# PC 44:11

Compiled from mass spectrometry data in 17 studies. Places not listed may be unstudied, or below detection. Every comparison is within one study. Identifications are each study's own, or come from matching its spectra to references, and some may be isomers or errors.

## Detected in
- kidney (Mus musculus) — 2 studies
- skeletal muscle (Mus musculus) — 2 studies
- blood serum (Mus musculus) — 2 studies
- skeletal muscle (Danio rerio) — 1 study
- whole body (Haemonchus contortus) — 1 study
- blood plasma (Homo sapiens) — 1 study
- A375 cells (Homo sapiens) — 1 study
- MIA PaCa-2 cells (Homo sapiens) — 1 study
- testis (Mus musculus) — 1 study
- retina (Mus musculus) — 1 study
- blood plasma (Mus musculus) — 1 study
- sciatic nerve (Mus musculus) — 1 study
- liver (Mus musculus) — 1 study
- epididymal adipose tissue (Mus musculus) — 1 study
- cerebral cortex (Mus musculus) — 1 study
- heart (Mus musculus) — 1 study
- brain (Mus musculus) — 1 study
- spinal cord (Mus musculus) — 1 study
- mPDAC1 cells (Mus musculus) — 1 study
- pancreatic cancer cells (Mus musculus) — 1 study
- blood plasma (Rattus norvegicus) — 1 study
- cultured cells (Trypanosoma brucei brucei) — 1 study

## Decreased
- fasted vs fed in TgL mice after tamoxifen [serum of adult mice]: 2.9x (n=4)
- MMV688279 (0.5 µM, 5 h) vs DMSO [cultured bloodstream-form Trypanosoma brucei brucei strain 427 cells]: 1.9x (n=4)
- MMV688776 (0.5 µM, 5 h) vs DMSO [cultured bloodstream-form Trypanosoma brucei brucei strain 427 cells]: 1.8x (n=3)
- MMV688797 (0.5 µM, 5 h) vs DMSO [cultured bloodstream-form Trypanosoma brucei brucei strain 427 cells]: 1.6x (n=4)
- MMV689028 (0.5 µM, 5 h) vs DMSO [cultured bloodstream-form Trypanosoma brucei brucei strain 427 cells]: 1.5x (n=4)
- lipid-depleted vs lipid-replete serum, in RPMI [KrasG12D; Trp53-null mouse pancreatic ductal adenocarcinoma cells (mPDAC1) cultured in RPMI-1640]: 2x (n=3)
- lipid-depleted vs lipid-replete serum, in TIFM + arginine [KrasG12D; Trp53-null mouse pancreatic ductal adenocarcinoma cells (mPDAC1) cultured in TIFM supplemented with 1.149 mM arginine]: 1.7x (n=3)
- Cre-positive (Myrf loss) vs Cre-negative, 24 weeks after tamoxifen [spinal cord of Plp1-iCKO-Myrf mice]: 2.5x (n=3)
- Fads2 knockout vs wild type [testis of 8-10 week old male C57BL/6J mice]: 19x (n=3)